Title: Nuclear VCP-like (nvl), Danio rerio

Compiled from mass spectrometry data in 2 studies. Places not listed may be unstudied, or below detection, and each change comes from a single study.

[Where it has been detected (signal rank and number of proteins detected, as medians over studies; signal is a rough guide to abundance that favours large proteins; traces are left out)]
* PAC2 cells — rank 3400 of 6400 (1 study)
* larval trunk — rank 3700 of 6800 (1 study)

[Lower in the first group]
* day 28 (late stationary phase) vs day 4 (early exponential phase), in zebrafish PAC2 embryonic cell line cultured cells: 2.1x (n=3)
* day 18 (early stationary phase) vs day 7 (mid-exponential phase), in zebrafish PAC2 embryonic cell line cultured cells: 1.9x (n=3)